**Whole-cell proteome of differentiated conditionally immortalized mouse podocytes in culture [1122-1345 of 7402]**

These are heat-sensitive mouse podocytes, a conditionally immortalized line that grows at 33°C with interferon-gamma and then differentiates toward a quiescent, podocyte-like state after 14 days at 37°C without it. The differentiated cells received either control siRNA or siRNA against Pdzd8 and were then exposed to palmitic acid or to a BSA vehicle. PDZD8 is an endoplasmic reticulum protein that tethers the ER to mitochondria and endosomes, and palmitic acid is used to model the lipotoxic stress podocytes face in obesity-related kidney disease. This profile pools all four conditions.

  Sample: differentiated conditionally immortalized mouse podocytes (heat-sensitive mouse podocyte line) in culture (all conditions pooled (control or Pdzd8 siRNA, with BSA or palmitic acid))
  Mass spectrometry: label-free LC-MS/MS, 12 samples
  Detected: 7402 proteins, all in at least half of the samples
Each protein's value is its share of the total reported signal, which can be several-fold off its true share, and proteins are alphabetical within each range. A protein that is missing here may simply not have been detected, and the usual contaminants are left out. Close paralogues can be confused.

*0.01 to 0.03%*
  Abcf2
  Abcf3
  Acaca
  Acbd3
  Acox1
  Acox3
  Ago2
  Agps
  Aip
  Aldh4a1
  Ano6
  Ap1g1
  Apeh
  Arf6
  Arhgef7
  Arpc4
  Asap1
  Asl
  Asns
  Atg3
  Atp13a1
  Atp6ap1
  Atp6v1c1
  Atp6v1g1
  Atxn10
  Atxn2
  Bcam
  Bicd2
  Birc6
  Bphl
  C1qbp
  Cask
  Cdv3
  Chchd3
  Chd4
  Cntf
  Copg2
  Cops4
  Cox5b
  Cpd
  Cpne3
  Cpq
  Cpt2
  Creg1
  Creld1
  Creld2
  Crk
  Crkl
  Csk
  Csnk1a1
  Csnk2a1
  Csnk2b
  Cstb
  Cul1
  Cul4b
  Dctn2
  Dld
  Eif3f
  Eif4b
  Enpp4
  Epb41
  Erc1
  Fah
  Flot1
  Flrt3
  Galk1
  Get3
  Glo1
  Golga2
  Golga3
  Golga4
  Gsr
  Gstm5
  H4c1
  Hcfc1
  Hgsnat
  Hspa2
  Ifi47
  Igf2bp1
  Ikbip
  Ipo4
  Itsn1
  Ivns1abp
  Kif13b
  Kif2a
  Klc2
  Larp1
  Lipa
  Lrrc47
  Lrrfip1
  Macroh2a1
  Man1a2
  Maoa
  Mark2
  Metap1
  Mia3
  Mical2
  Mospd2
  Mpp1
  Mpp7
  Msto1
  Myg1
  Myo1b
  Myo1e
  Myo7a
  Myo9b
  Nck1
  Ndufs2
  Nedd8
  Nfu1
  Nmt1
  Nnt
  Npepl1
  Nploc4
  Nt5c
  Nt5c2
  Nucb2
  Nudt5
  Nup107
  Oga
  Oxsr1
  Pabpc1
  Pafah1b2
  Pcbd1
  Pcca
  Pea15
  Pepd
  Pex14
  Pfkl
  Pfkm
  Pgam5
  Phpt1
  Pi4k2a
  Pitrm1
  Plin3
  Pml
  Pmm2
  Poglut2
  Ppa2
  Ppic
  Ppme1
  Ppp1ca
  Prkra
  Psmd13
  Psmd14
  Pspc1
  Ptpn1
  Purb
  Pvr
  Ran
  Rpl10a
  Rpl14
  Rpl7a
  Rps23
  Rps26
  Rps8
  Rras2
  Sbds
  Scfd1
  Sec16a
  Sec63
  Setd3
  Setd7
  Sgpl1
  Sh3bp4
  Sh3gl1
  Sh3glb2
  Shroom2
  Smu1
  Snap29
  Snrnp40
  Sntb2
  Snx17
  Sort1
  Src
  Srp68
  Srrm2
  Srsf10
  Ssrp1
  Stat1
  Stat3
  Strn3
  Stt3b
  Sun1
  Sypl1
  Sytl2
  Tbcb
  Tcerg1
  Tfg
  Thyn1
  Timm44
  Tmem30a
  Tns3
  Trim3
  Tsn
  Ube2n
  Ube2z
  Ube3a
  Ube3c
  Ufd1
  Ugp2
  Usp47
  Vasp
  Vldlr
  Vps29
  Vps35l
  Wasf2
  Wnk1
  Xdh
  Zranb2

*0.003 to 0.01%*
  Ccdc6
  Ifit2
  Map2k4
  Pkn1
  Plekho2
  Poglut3
  Ppp1r12c
  Rock1
  Top1
  Tpd52l2
  Ubtf
  Vps45
  Wdfy3
  Wipi2